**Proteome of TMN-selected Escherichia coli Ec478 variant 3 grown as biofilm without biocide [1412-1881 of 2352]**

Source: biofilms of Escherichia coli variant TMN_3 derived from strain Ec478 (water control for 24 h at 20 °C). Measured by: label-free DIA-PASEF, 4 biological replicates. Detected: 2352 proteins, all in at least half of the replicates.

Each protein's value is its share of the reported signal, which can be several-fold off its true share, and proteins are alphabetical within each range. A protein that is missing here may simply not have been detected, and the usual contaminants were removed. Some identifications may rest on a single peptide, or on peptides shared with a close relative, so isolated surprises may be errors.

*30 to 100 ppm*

| gene | protein id | name |
| --- | --- | --- |
| aas | P31119 | Bifunctional protein Aas |
| aceK | P11071 | Isocitrate dehydrogenase kinase/phosphatase |
| ais | P45565 | Lipopolysaccharide core heptose(II)-phosphate phosphatase |
| alkA | P04395 | DNA-3-methyladenine glycosylase 2 |
| ampC | P00811 | Beta-lactamase |
| ampE | P0AE14 | Protein AmpE |
| anmK | P77570 | Anhydro-N-acetylmuramic acid kinase |
| araF | P02924 | L-arabinose-binding periplasmic protein |
| argB | P0A6C8 | Acetylglutamate kinase |
| arnD | P76472 | Probable 4-deoxy-4-formamido-L-arabinose-phosphoundecaprenol deformylase ArnD |
| aroM | P0AE28 | Protein AroM |
| arsC | P0AB96 | Arsenate reductase |
| asmA | P28249 | Protein AsmA |
| avtA | P09053 | Valine--pyruvate aminotransferase |
| bcsF | P0ADJ5 | Cellulose biosynthesis protein BcsF |
| bisC | P20099 | Biotin sulfoxide reductase |
| bsmA | P39297 | Lipoprotein BsmA |
| btsR | P0AFT5 | Transcriptional regulatory protein BtsR |
| btuF | P37028 | Vitamin B12-binding protein |
| cadC | P23890 | Transcriptional activator CadC |
| cfa | P0A9H7 | Cyclopropane-fatty-acyl-phospholipid synthase |
| chbG | P37794 | Chitooligosaccharide deacetylase ChbG |
| cirA | P17315 | Colicin I receptor |
| clsA | P0A6H8 | Cardiolipin synthase A |
| clsB | P0AA84 | Cardiolipin synthase B |
| cmoM | P36566 | tRNA 5-carboxymethoxyuridine methyltransferase |
| coaBC | P0ABQ0 | Coenzyme A biosynthesis bifunctional protein CoaBC |
| cobB | P75960 | NAD-dependent protein deacylase |
| cra | P0ACP1 | Catabolite repressor/activator |
| csdA | Q46925 | Cysteine desulfurase CsdA |
| csgB | P0ABK7 | Minor curlin subunit |
| cstA | P15078 | Peptide transporter CstA |
| cyaY | P27838 | Iron-sulfur cluster assembly protein CyaY |
| cydD | P29018 | Glutathione/L-cysteine transport system ATP-binding/permease protein CydD |
| cysA | P16676 | Sulfate/thiosulfate import ATP-binding protein CysA |
| cysD | P21156 | Sulfate adenylyltransferase subunit 2 |
| cysN | P23845 | Sulfate adenylyltransferase subunit 1 |
| cytR | P0ACN7 | HTH-type transcriptional repressor CytR |
| dacB | P24228 | D-alanyl-D-alanine carboxypeptidase DacB |
| dauA | P0AFR2 | C4-dicarboxylic acid transporter DauA |
| dcd | P28248 | dCTP deaminase |
| dctA | P0A830 | Aerobic C4-dicarboxylate transport protein |
| ddpX | P77790 | D-alanyl-D-alanine dipeptidase |
| degS | P0AEE3 | Serine endoprotease DegS |
| deoR | P0ACK5 | Deoxyribose operon repressor |
| dgcJ | P76237 | Probable diguanylate cyclase DgcJ |
| dgoR | P31460 | Galactonate operon transcriptional repressor |
| dgt | P15723 | Deoxyguanosinetriphosphate triphosphohydrolase |
| digH | P64426 | Glycosyl hydrolase DigH |
| dinJ | Q47150 | Antitoxin DinJ |
| dnaB | P0ACB0 | Replicative DNA helicase DnaB |
| dppF | P37313 | Dipeptide transport ATP-binding protein DppF |
| dusA | P32695 | tRNA-dihydrouridine(20/20a) synthase |
| dusC | P33371 | tRNA-dihydrouridine(16) synthase |
| eco | P23827 | Ecotin |
| emtA | P0C960 | Endo-type membrane-bound lytic murein transglycosylase A |
| envC | P37690 | Murein hydrolase activator EnvC |
| eptA | P30845 | Phosphoethanolamine transferase EptA |
| eptC | P0CB39 | Phosphoethanolamine transferase EptC |
| eutC | P19636 | Ethanolamine ammonia-lyase small subunit |
| fadA | P21151 | 3-ketoacyl-CoA thiolase FadA |
| fadH | P42593 | 2,4-dienoyl-CoA reductase [(2E)-enoyl-CoA-producing] |
| fadJ | P77399 | Fatty acid oxidation complex subunit alpha |
| fepA | P05825 | Ferrienterobactin receptor |
| fhuC | P07821 | Iron(3+)-hydroxamate import ATP-binding protein FhuC |
| folB | P0AC16 | Dihydroneopterin aldolase |
| fpr | P28861 | Flavodoxin/ferredoxin--NADP reductase |
| frmR | P0AAP3 | Transcriptional repressor FrmR |
| frsA | P04335 | Esterase FrsA |
| ftsK | P46889 | DNA translocase FtsK |
| ftsP | P26648 | Cell division protein FtsP |
| fucO | P0A9S1 | Lactaldehyde reductase |
| gadW | P63201 | HTH-type transcriptional regulator GadW |
| garL | P23522 | 5-keto-4-deoxy-D-glucarate aldolase |
| garR | P0ABQ2 | 2-hydroxy-3-oxopropionate reductase |
| gcvA | P0A9F6 | Glycine cleavage system transcriptional activator |
| gfcE | P0A932 | Putative polysaccharide export protein GfcE |
| ghrA | P75913 | Glyoxylate/hydroxypyruvate reductase A |
| glcD | P0AEP9 | Glycolate oxidase subunit GlcD |
| glcE | P52073 | Glycolate oxidase subunit GlcE |
| glgX | P15067 | Glycogen debranching enzyme |
| glnE | P30870 | Bifunctional glutamine synthetase adenylyltransferase/adenylyl-removing enzyme |
| glnL | P0AFB5 | Sensory histidine kinase/phosphatase NtrB |
| glpB | P13033 | Anaerobic glycerol-3-phosphate dehydrogenase subunit B |
| glpC | P0A996 | Anaerobic glycerol-3-phosphate dehydrogenase subunit C |
| glpE | P0A6V5 | Thiosulfate sulfurtransferase GlpE |
| glpT | P08194 | Glycerol-3-phosphate transporter |
| glsA2 | P0A6W0 | Glutaminase 2 |
| gltJ | P0AER3 | Glutamate/aspartate import permease protein GltJ |
| gnsA | P0AC92 | Protein GnsA |
| greB | P30128 | Transcription elongation factor GreB |
| hemD | P09126 | Uroporphyrinogen-III synthase |
| hemF | P36553 | Oxygen-dependent coproporphyrinogen-III oxidase |
| hemN | P32131 | Oxygen-independent coproporphyrinogen III oxidase |
| hisG | P60757 | ATP phosphoribosyltransferase |
| hisH | P60595 | Imidazole glycerol phosphate synthase subunit HisH |
| hisP | P07109 | Histidine/lysine/arginine/ornithine transport ATP-binding protein HisP |
| holA | P28630 | DNA polymerase III subunit delta |
| holC | P28905 | DNA polymerase III subunit chi |
| hrpA | P43329 | ATP-dependent RNA helicase HrpA |
| hscB | P0A6L9 | Co-chaperone protein HscB |
| hslJ | P52644 | Heat shock protein HslJ |
| hspQ | P0AB20 | Heat shock protein HspQ |
| htrL | P25666 | Protein HtrL |
| hyaE | P19931 | Hydrogenase-1 operon protein HyaE |
| hyaF | P19932 | Hydrogenase-1 operon protein HyaF |
| hybA | P0AAJ8 | Hydrogenase-2 operon protein HybA |
| hybD | P37182 | Hydrogenase 2 maturation protease |
| hycA | P0AEV4 | Formate hydrogenlyase regulatory protein HycA |
| hycF | P16432 | Formate hydrogenlyase subunit 6 |
| hycG | P16433 | Formate hydrogenlyase subunit 7 |
| hypA | P0A700 | Hydrogenase maturation factor HypA |
| ilvA | P04968 | L-threonine dehydratase biosynthetic IlvA |
| kdsC | P0ABZ4 | 3-deoxy-D-manno-octulosonate 8-phosphate phosphatase KdsC |
| lacI | P03023 | Lactose operon repressor |
| lapB | P0AB58 | Lipopolysaccharide assembly protein B |
| ldcC | P52095 | Constitutive lysine decarboxylase |
| letB | P76272 | Lipophilic envelope-spanning tunnel protein B |
| leuA | P09151 | 2-isopropylmalate synthase |
| livK | P04816 | Leucine-specific-binding protein |
| lptF | P0AF98 | Lipopolysaccharide export system permease protein LptF |
| lptG | P0ADC6 | Lipopolysaccharide export system permease protein LptG |
| lpxT | P76445 | Lipid A 1-diphosphate synthase |
| malQ | P15977 | 4-alpha-glucanotransferase |
| matP | P0A8N0 | Macrodomain Ter protein |
| mazG | P0AEY3 | Nucleoside triphosphate pyrophosphohydrolase |
| mdoB | P39401 | Phosphoglycerol transferase I |
| mdoH | P62517 | Glucans biosynthesis glucosyltransferase H |
| mepA | P0C0T5 | Penicillin-insensitive murein endopeptidase |
| metF | P0AEZ1 | 5,10-methylenetetrahydrofolate reductase |
| mglC | P23200 | Galactose/methyl galactoside import permease protein MglC |
| miaA | P16384 | tRNA dimethylallyltransferase |
| mlaB | P64602 | Intermembrane phospholipid transport system binding protein MlaB |
| mltC | P0C066 | Membrane-bound lytic murein transglycosylase C |
| moaD | P30748 | Molybdopterin synthase sulfur carrier subunit |
| mobA | P32173 | Molybdenum cofactor guanylyltransferase |
| mobB | P32125 | Molybdopterin-guanine dinucleotide biosynthesis adapter protein |
| mprA | P0ACR9 | Transcriptional repressor MprA |
| mraY | P0A6W3 | Phospho-N-acetylmuramoyl-pentapeptide-transferase |
| mrdA | P0AD65 | Peptidoglycan D,D-transpeptidase MrdA |
| mscK | P77338 | Mechanosensitive channel MscK |
| mscS | P0C0S1 | Small-conductance mechanosensitive channel |
| msrP | P76342 | Protein-methionine-sulfoxide reductase catalytic subunit MsrP |
| mug | P0A9H1 | G/U mismatch-specific DNA glycosylase |
| mukF | P60293 | Chromosome partition protein MukF |
| murQ | P76535 | N-acetylmuramic acid 6-phosphate etherase |
| mutL | P23367 | DNA mismatch repair protein MutL |
| mutM | P05523 | Formamidopyrimidine-DNA glycosylase |
| mutT | P08337 | 8-oxo-dGTP diphosphatase |
| mutY | P17802 | Adenine DNA glycosylase |
| nagA | P0AF18 | N-acetylglucosamine-6-phosphate deacetylase |
| nanR | P0A8W0 | HTH-type transcriptional repressor NanR |
| narW | P19317 | Probable nitrate reductase molybdenum cofactor assembly chaperone NarW |
| narX | P0AFA2 | Nitrate/nitrite sensor protein NarX |
| nfsA | P17117 | Oxygen-insensitive NADPH nitroreductase |
| nhoA | P77567 | Arylamine N-acetyltransferase |
| nnr | P31806 | Bifunctional NAD(P)H-hydrate repair enzyme Nnr |
| nrdD | P28903 | Anaerobic ribonucleoside-triphosphate reductase |
| nth | P0AB83 | Endonuclease III |
| nudB | P0AFC0 | Dihydroneopterin triphosphate diphosphatase |
| nudC | P32664 | NAD-capped RNA hydrolase NudC |
| nudK | P37128 | GDP-mannose pyrophosphatase |
| nuoN | P0AFF0 | NADH-quinone oxidoreductase subunit N |
| oppB | P0AFH2 | Oligopeptide transport system permease protein OppB |
| otnI | Q46891 | 2-oxo-tetronate isomerase |
| otsB | P31678 | Trehalose-6-phosphate phosphatase |
| paoB | P77324 | Aldehyde oxidoreductase FAD-binding subunit PaoB |
| patA | P42588 | Putrescine aminotransferase |
| pcm | P0A7A5 | Protein-L-isoaspartate O-methyltransferase |
| pdeK | P37649 | Probable cyclic di-GMP phosphodiesterase PdeK |
| pdeL | P21514 | Cyclic di-GMP phosphodiesterase PdeL |
| pdxH | P0AFI7 | Pyridoxine/pyridoxamine 5'-phosphate oxidase |
| phnO | P16691 | Aminoalkylphosphonate N-acetyltransferase |
| phoB | P0AFJ5 | Phosphate regulon transcriptional regulatory protein PhoB |
| phoH | P0A9K1 | Protein PhoH |
| phoU | P0A9K7 | Phosphate-specific transport system accessory protein PhoU |
| pncB | P18133 | Nicotinate phosphoribosyltransferase |
| pncC | P0A6G3 | Nicotinamide-nucleotide amidohydrolase PncC |
| prlF | P15373 | Antitoxin PrlF |
| prmC | P0ACC1 | Release factor glutamine methyltransferase |
| proXp-y | P64483 | Multifunctional Ser/Thr-tRNA deacylase ProXp-y |
| prpE | P77495 | Propionate--CoA ligase |
| pspC | P0AFN2 | Phage shock protein C |
| pspF | P37344 | Psp operon transcriptional activator |
| purU | P37051 | Formyltetrahydrofolate deformylase |
| putP | P07117 | Sodium/proline symporter |
| puuD | P76038 | Gamma-glutamyl-gamma-aminobutyrate hydrolase PuuD |
| puuE | P50457 | 4-aminobutyrate aminotransferase PuuE |
| pxpA | P75746 | 5-oxoprolinase subunit A |
| pxpB | P0AAV4 | 5-oxoprolinase subunit B |
| pxpC | P75745 | 5-oxoprolinase subunit C |
| qseB | P52076 | Transcriptional regulatory protein QseB |
| queA | P0A7F9 | S-adenosylmethionine:tRNA ribosyltransferase-isomerase |
| queC | P77756 | 7-cyano-7-deazaguanine synthase |
| racR | P76062 | DNA-binding transcriptional repressor RacR |
| ratB | P52119 | UPF0125 protein RatB |
| ravA | P31473 | Regulatory ATPase RavA |
| rbsA | P04983 | Ribose import ATP-binding protein RbsA |
| rbsR | P0ACQ0 | Ribose operon repressor |
| rcsC | P0DMC5 | Sensor histidine kinase RcsC |
| recB | P08394 | RecBCD enzyme subunit RecB |
| recD | P04993 | RecBCD enzyme subunit RecD |
| ribE | P61714 | 6,7-dimethyl-8-ribityllumazine synthase |
| rimJ | P0A948 | [Ribosomal protein uS5]-alanine N-acetyltransferase |
| rlmA | P36999 | 23S rRNA (guanine(745)-N(1))-methyltransferase |
| rlmF | P75782 | Ribosomal RNA large subunit methyltransferase F |
| rnhA | P0A7Y4 | Ribonuclease HI |
| rnm | P77766 | 5'-3' exoribonuclease Rnm |
| rnt | P30014 | Ribonuclease T |
| rseA | P0AFX7 | Anti-sigma-E factor RseA |
| rsmI | P67087 | Ribosomal RNA small subunit methyltransferase I |
| rssB | P0AEV1 | Regulator of RpoS |
| sapA | Q47622 | Probable ABC transporter periplasmic-binding protein SapA |
| sapD | P0AAH4 | Putrescine export system ATP-binding protein SapD |
| sbcB | P04995 | Exodeoxyribonuclease I |
| sdhD | P0AC44 | Succinate dehydrogenase hydrophobic membrane anchor subunit |
| selB | P14081 | Selenocysteine-specific elongation factor |
| slmA | P0C093 | Nucleoid occlusion factor SlmA |
| smrB | P0A8B2 | Ribosome rescue factor SmrB |
| sppA | P08395 | Protease 4 |
| srkA | P0C0K3 | Stress response kinase A |
| sseB | P0AFZ1 | Protein SseB |
| syd | P0A8U0 | Protein Syd |
| tabA | P0AF96 | Toxin-antitoxin biofilm protein TabA |
| talA | P0A867 | Transaldolase A |
| tamA | P0ADE4 | Translocation and assembly module subunit TamA |
| tamB | P39321 | Translocation and assembly module subunit TamB |
| tatB | P69425 | Sec-independent protein translocase protein TatB |
| tcdA | Q46927 | tRNA threonylcarbamoyladenosine dehydratase |
| tdcE | P42632 | PFL-like enzyme TdcE |
| tktB | P33570 | Transketolase 2 |
| trmH | P0AGJ2 | tRNA (guanosine(18)-2'-O)-methyltransferase |
| trpR | P0A881 | Trp operon repressor |
| truA | P07649 | tRNA pseudouridine synthase A |
| truC | P0AA41 | tRNA pseudouridine synthase C |
| tsaB | P76256 | tRNA threonylcarbamoyladenosine biosynthesis protein TsaB |
| tus | P16525 | DNA replication terminus site-binding protein |
| ubiB | P0A6A0 | Probable protein kinase UbiB |
| ubiC | P26602 | Chorismate pyruvate-lyase |
| ubiG | P17993 | Ubiquinone biosynthesis O-methyltransferase |
| ulaB | P69822 | Ascorbate-specific PTS system EIIB component |
| uvrB | P0A8F8 | UvrABC system protein B |
| uvrC | P0A8G0 | UvrABC system protein C |
| uvrD | P03018 | DNA helicase II |
| waaA | P0AC75 | 3-deoxy-D-manno-octulosonic acid transferase |
| wecB | P27828 | UDP-N-acetylglucosamine 2-epimerase |
| wecC | P27829 | UDP-N-acetyl-D-mannosamine dehydrogenase |
| xylF | P37387 | D-xylose-binding periplasmic protein |
| yacG | P0A8H8 | DNA gyrase inhibitor YacG |
| yaeR | P52096 | Uncharacterized protein YaeR |
| yafD | P0A8U2 | UPF0294 protein YafD |
| yaiI | P0A8D3 | UPF0178 protein YaiI |
| yaiW | P77562 | Uncharacterized protein YaiW |
| yajI | P46122 | Uncharacterized lipoprotein YajI |
| ybbA | P0A9T8 | Uncharacterized ABC transporter ATP-binding protein YbbA |
| ybcH | P37325 | Uncharacterized protein YbcH |
| ybdF | P0AAT2 | Uncharacterized protein YbdF |
| ybdR | P77316 | Uncharacterized zinc-type alcohol dehydrogenase-like protein YbdR |
| ybhP | P0AAW1 | Uncharacterized protein YbhP |
| ybiX | P75779 | PKHD-type hydroxylase YbiX |
| ybjD | P75828 | Uncharacterized protein YbjD |
| ybjL | P60869 | Putative transport protein YbjL |
| ybjS | P75821 | Uncharacterized protein YbjS |
| ycbJ | P0AB03 | Uncharacterized protein YcbJ |
| ycbZ | P75867 | Putative Lon protease homolog |
| yccT | P0A8X4 | UPF0319 protein YccT |
| ycfL | P75946 | Uncharacterized protein YcfL |
| ycgN | P0A8L5 | UPF0260 protein YcgN |
| yciA | P0A8Z0 | Acyl-CoA thioester hydrolase YciA |
| yciT | P76034 | Uncharacterized HTH-type transcriptional regulator YciT |
| ycjF | P0A8R7 | UPF0283 membrane protein YcjF |
| ydhR | P0ACX3 | Putative monooxygenase YdhR |
| ydhS | P77148 | Uncharacterized protein YdhS |
| ydhX | P77375 | Uncharacterized ferredoxin-like protein YdhX |
| ydiY | P76206 | Uncharacterized protein YdiY |
| ydjE | P38055 | Inner membrane metabolite transport protein YdjE |
| yeaO | P76243 | Uncharacterized protein YeaO |
| yebE | P33218 | Inner membrane protein YebE |
| yebG | P0ACY9 | Uncharacterized protein YebG |
| yecJ | P0AD10 | Uncharacterized protein YecJ |
| yedI | P46125 | Inner membrane protein YedI |
| yeeY | P76369 | Uncharacterized HTH-type transcriptional regulator YeeY |
| yehX | P33360 | Glycine betaine uptake system ATP-binding protein YehX |
| yeiE | P0ACR4 | Uncharacterized HTH-type transcriptional regulator YeiE |
| yejL | P0AD24 | UPF0352 protein YejL |
| yejM | P0AD27 | Inner membrane protein YejM |
| yfeW | P77619 | Putative D-alanyl-D-alanine carboxypeptidase |
| yffB | P24178 | Protein YffB |
| yfgD | P76569 | Uncharacterized protein YfgD |
| yfhG | P0AD44 | Uncharacterized protein YfhG |
| yfjD | P37908 | UPF0053 inner membrane protein YfjD |
| ygaC | P0AD53 | Uncharacterized protein YgaC |
| ygeW | Q46803 | Putative carbamoyltransferase YgeW |
| ygeX | P66899 | Diaminopropionate ammonia-lyase |
| yggS | P67080 | Pyridoxal phosphate homeostasis protein |
| ygjR | P42599 | Uncharacterized oxidoreductase YgjR |
| yhdE | P25536 | dTTP/UTP pyrophosphatase |
| yhdP | P46474 | Intermembrane phospholipid transporter YhdP |
| yhhA | P0ADX7 | Uncharacterized protein YhhA |
| yhiI | P37626 | Uncharacterized protein YhiI |
| yiaD | P37665 | Probable lipoprotein YiaD |
| yicN | P0ADL3 | Uncharacterized protein YicN |
| yicS | Q2M7X4 | Uncharacterized protein YicS |
| yidQ | P0ADM4 | Uncharacterized protein YidQ |
| yieE | P0ADM8 | Uncharacterized protein YieE |
| yigA | P23305 | Uncharacterized protein YigA |
| yigI | P0ADP2 | Medium/long-chain acyl-CoA thioesterase YigI |
| yigL | P27848 | Pyridoxal phosphate phosphatase YigL |
| yiiQ | P32160 | Uncharacterized protein YiiQ |
| yjfP | P39298 | Esterase YjfP |
| yjhP | P39367 | Uncharacterized protein YjhP |
| yjhU | P39356 | Uncharacterized transcriptional regulator YjhU |
| yjjA | P18390 | Uncharacterized protein YjjA |
| ylaC | P0AAS0 | Inner membrane protein YlaC |
| ymgD | P0AB46 | Uncharacterized protein YmgD |
| ymjA | P0ACV8 | Uncharacterized protein YmjA |
| ynfG | P0AAJ1 | Probable anaerobic dimethyl sulfoxide reductase chain YnfG |
| ynjA | P76222 | Uncharacterized protein YnjA |
| ynjB | P76223 | Protein YnjB |
| yoaB | P0AEB7 | RutC family protein YoaB |
| yobH | Q2MB16 | Uncharacterized protein YobH |
| yohF | P33368 | Uncharacterized oxidoreductase YohF |
| ypeA | P76539 | Acetyltransferase YpeA |
| ypfH | P76561 | Esterase YpfH |
| yrfG | P64636 | GMP/IMP nucleotidase YrfG |
| ysgA | P56262 | Putative carboxymethylenebutenolidase |
| zapE | P64612 | Cell division protein ZapE |
| zinT | P76344 | Metal-binding protein ZinT |
| zntR | P0ACS5 | HTH-type transcriptional regulator ZntR |

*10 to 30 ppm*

| gene name | protein id | name |
| --- | --- | --- |
| aaeR | P67662 | HTH-type transcriptional activator AaeR |
| adiY | P33234 | HTH-type transcriptional regulator AdiY |
| allA | P77731 | Ureidoglycolate lyase |
| argH | P11447 | Argininosuccinate lyase |
| arnT | P76473 | Undecaprenyl phosphate-alpha-4-amino-4-deoxy-L-arabinose arabinosyl transferase |
| barA | P0AEC5 | Signal transduction histidine-protein kinase BarA |
| basS | P30844 | Sensor protein BasS |
| bcsA | P37653 | Cellulose synthase catalytic subunit [UDP-forming] |
| bcsZ | P37651 | Endoglucanase |
| birA | P06709 | Bifunctional ligase/repressor BirA |
| cdh | P06282 | CDP-diacylglycerol pyrophosphatase |
| cecR | P0ACU0 | HTH-type transcriptional dual regulator CecR |
| clcA | P37019 | H(+)/Cl(-) exchange transporter ClcA |
| clpP | P0A6G7 | ATP-dependent Clp protease proteolytic subunit |
| cmoB | P76291 | tRNA U34 carboxymethyltransferase |
| comR | P75952 | HTH-type transcriptional repressor ComR |
| csdE | P0AGF2 | Sulfur acceptor protein CsdE |
| csgF | P0AE98 | Curli production assembly/transport component CsgF |
| dgcQ | P76330 | Probable diguanylate cyclase DgcQ |
| dnaE | P10443 | DNA polymerase III subunit alpha |
| dnaG | P0ABS5 | DNA primase |
| dppB | P0AEF8 | Dipeptide transport system permease protein DppB |
| ebgR | P06846 | HTH-type transcriptional regulator EbgR |
| edd | P0ADF6 | Phosphogluconate dehydratase |
| entB | P0ADI4 | Enterobactin synthase component B |
| entF | P11454 | Enterobactin synthase component F |
| envZ | P0AEJ4 | Sensor histidine kinase EnvZ |
| eutB | P0AEJ6 | Ethanolamine ammonia-lyase large subunit |
| exbB | P0ABU7 | Biopolymer transport protein ExbB |
| fhlA | P19323 | Formate hydrogenlyase transcriptional activator FhlA |
| finO | P22707 | Fertility inhibition protein |
| flgH | P0A6S0 | Flagellar L-ring protein |
| fliM | P06974 | Flagellar motor switch protein FliM |
| ftsI | P0AD68 | Peptidoglycan D,D-transpeptidase FtsI |
| gcvR | P0A9I3 | Glycine cleavage system transcriptional repressor |
| ghxP | P0AF52 | Guanine/hypoxanthine permease GhxP |
| glrR | P0AFU4 | Transcriptional regulatory protein GlrR |
| gmd | P0AC88 | GDP-mannose 4,6-dehydratase |
| gsk | P0AEW6 | Guanosine-inosine kinase |
| gudD | P0AES2 | Glucarate dehydratase |
| hexR | P46118 | HTH-type transcriptional regulator HexR |
| hmp | P24232 | Flavohemoprotein |
| hycB | P0AAK1 | Formate hydrogenlyase subunit 2 |
| ilvY | P05827 | HTH-type transcriptional regulator IlvY |
| kdsD | P45395 | Arabinose 5-phosphate isomerase KdsD |
| lnt | P23930 | Apolipoprotein N-acyltransferase |
| lolE | P75958 | Lipoprotein-releasing system transmembrane protein LolE |
| lptC | P0ADV9 | Lipopolysaccharide export system protein LptC |
| lpxP | P0ACV2 | Lipid A biosynthesis palmitoleoyltransferase |
| malF | P02916 | Maltose/maltodextrin transport system permease protein MalF |
| malI | P18811 | Maltose regulon regulatory protein MalI |
| mdtM | P39386 | Multidrug resistance protein MdtM |
| menE | P37353 | 2-succinylbenzoate--CoA ligase |
| mgtA | P0ABB8 | Magnesium-transporting ATPase, P-type 1 |
| mlc | P50456 | DNA-binding transcriptional repressor Mlc |
| mltG | P28306 | Endolytic murein transglycosylase |
| mnmC | P77182 | tRNA 5-methylaminomethyl-2-thiouridine biosynthesis bifunctional protein MnmC |
| mntR | P0A9F1 | Transcriptional regulator MntR |
| modF | P31060 | ABC transporter ATP-binding protein ModF |
| mpaA | P0ACV6 | Murein peptide amidase A |
| nadB | P10902 | L-aspartate oxidase |
| nanK | P45425 | N-acetylmannosamine kinase |
| narP | P31802 | Nitrate/nitrite response regulator protein NarP |
| nfi | P68739 | Endonuclease V |
| nfo | P0A6C1 | Endonuclease 4 |
| nlpA | P04846 | Lipoprotein 28 |
| nrdG | P0A9N8 | Anaerobic ribonucleoside-triphosphate reductase-activating protein |
| nsrR | P0AF63 | HTH-type transcriptional repressor NsrR |
| nuoL | P33607 | NADH-quinone oxidoreductase subunit L |
| ompT | P09169 | Protease 7 |
| paaX | P76086 | Transcriptional repressor PaaX |
| pabB | P05041 | Aminodeoxychorismate synthase component 1 |
| panE | P0A9J4 | 2-dehydropantoate 2-reductase |
| pdhR | P0ACL9 | Pyruvate dehydrogenase complex repressor |
| pgpC | P0AD42 | Phosphatidylglycerophosphatase C |
| qseC | P40719 | Sensor protein QseC |
| ratA | P0AGL5 | Ribosome association toxin RatA |
| rbsD | P04982 | D-ribose pyranase |
| rdsA | P37631 | Ribosomal RNA dihydrouridine synthase |
| rimI | P0A944 | [Ribosomal protein bS18]-alanine N-acetyltransferase |
| rna | P21338 | Ribonuclease I |
| rsxG | P77285 | Ion-translocating oxidoreductase complex subunit G |
| ruvB | P0A812 | Holliday junction branch migration complex subunit RuvB |
| sanA | P0AFY2 | Protein SanA |
| selO | P77649 | Protein nucleotidyltransferase SelO |
| selU | P33667 | tRNA 2-selenouridine synthase |
| speF | P24169 | Inducible ornithine decarboxylase |
| surE | P0A840 | 5'/3'-nucleotidase SurE |
| tdcB | P0AGF6 | L-threonine dehydratase catabolic TdcB |
| tolA | P19934 | Tol-Pal system protein TolA |
| tonB | P02929 | Protein TonB |
| trhO | P24188 | tRNA uridine(34) hydroxylase |
| tsr | P02942 | Methyl-accepting chemotaxis protein I |
| tusC | P45531 | Protein TusC |
| uacR | Q46802 | Putative uric acid sigma-54-dependent transcriptional regulator UacR |
| uidR | P0ACT6 | HTH-type transcriptional regulator UidR |
| uxuR | P39161 | Uxu operon transcriptional regulator |
| waaC | P24173 | Lipopolysaccharide heptosyltransferase 1 |
| xylB | P09099 | Xylulose kinase |
| yafK | P0AA99 | Putative L,D-transpeptidase YafK |
| yafS | P75672 | Uncharacterized protein YafS |
| yafV | Q47679 | Omega-amidase YafV |
| ybgC | P0A8Z3 | Acyl-CoA thioester hydrolase YbgC |
| ybiW | P75793 | Probable dehydratase YbiW |
| ybjN | P0AAY6 | Uncharacterized protein YbjN |
| ybjX | P75829 | Uncharacterized protein YbjX |
| ycaQ | P75843 | Interstrand DNA cross-link repair glycosylase |
| ycbX | P75863 | Uncharacterized protein YcbX |
| ycgR | P76010 | Flagellar brake protein YcgR |
| ychA | P0AGM5 | UPF0162 protein YchA |
| ydcF | P34209 | Protein YdcF |
| ydcI | P77171 | Uncharacterized HTH-type transcriptional regulator YdcI |
| ydiH | P64476 | Uncharacterized protein YdiH |
| yedD | P31063 | Uncharacterized lipoprotein YedD |
| yegP | P76402 | UPF0339 protein YegP |
| yejA | P33913 | Uncharacterized protein YejA |
| yfaZ | P76471 | Outer membrane protein YfaZ |
| yfhL | P52102 | Ferredoxin YfhL |
| yfiL | P11289 | Uncharacterized protein YfiL |
| ygeA | P03813 | Broad specificity amino-acid racemase YgeA |
| ygfM | P64557 | Uncharacterized protein YgfM |
| ygfX | Q46824 | Inner membrane protein YgfX |
| yibT | Q2M7R5 | Uncharacterized protein YibT |
| yihL | P0ACM9 | Uncharacterized HTH-type transcriptional regulator YihL |
| yihM | P32134 | Uncharacterized protein YihM |
| yihS | P32140 | Sulfoquinovose isomerase |
| yjcE | P32703 | Uncharacterized Na(+)/H(+) exchanger YjcE |
| yjiL | P39383 | Uncharacterized protein YjiL |
| yjjU | P39407 | Uncharacterized protein YjjU |
| yjjV | P39408 | Uncharacterized metal-dependent hydrolase YjjV |
| yliI | P75804 | Aldose sugar dehydrogenase YliI |
| ymcF | P0DPC8 | Protein YmcF |
| ynfE | P77374 | Putative dimethyl sulfoxide reductase chain YnfE |
| ynfL | P77559 | Uncharacterized HTH-type transcriptional regulator YnfL |
| ynjD | P76909 | Uncharacterized ABC transporter ATP-binding protein YnjD |
| yoaA | P76257 | ATP-dependent DNA helicase YoaA |
| yoeB | P69348 | Toxin YoeB |
| yphA | P0AD47 | Inner membrane protein YphA |
| yrfF | P45800 | Putative membrane protein IgaA homolog |
| zntA | P37617 | Zinc/cadmium/lead-transporting P-type ATPase |
| zntB | P64423 | Zinc transport protein ZntB |